# NCU07655 (Nucleoporin NUP49/NSP49), Neurospora crassa

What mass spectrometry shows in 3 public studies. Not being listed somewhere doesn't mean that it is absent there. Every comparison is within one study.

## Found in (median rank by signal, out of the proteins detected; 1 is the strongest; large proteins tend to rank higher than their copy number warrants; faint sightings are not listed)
  cultured cells: #1500 of 3200 (2 studies, 1200 to 1700)
  conidia: #1700 of 3600 (1 study)
  mycelium: #2000 of 3600 (1 study)